# HVO_1760, ABC-type transport system ATP-binding protein in Haloferax volcanii

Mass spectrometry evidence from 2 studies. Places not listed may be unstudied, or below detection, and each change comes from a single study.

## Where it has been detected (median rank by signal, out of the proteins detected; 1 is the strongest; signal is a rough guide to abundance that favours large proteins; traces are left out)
• cultured cells — rank 470 of 2100 (2 studies, 420 to 530)

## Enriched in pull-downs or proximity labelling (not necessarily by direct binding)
• anti-LonB immunoprecipitates from Haloferax volcanii H26 cells crosslinked in vivo with DSP vs anti-Nep immunoprecipitates from Haloferax volcanii H26 cells crosslinked in vivo with DSP | anti-LonB vs anti-Nep control antibody pull-down, DSP crosslinking | quantified only in anti-LonB DSP (n=4)
• anti-LonB immunoprecipitates from Haloferax volcanii H26 cells crosslinked in vivo with formaldehyde vs anti-Nep immunoprecipitates from Haloferax volcanii H26 cells crosslinked in vivo with formaldehyde | anti-LonB vs anti-Nep control antibody pull-down, formaldehyde crosslinking | quantified only in anti-LonB FA (n=4)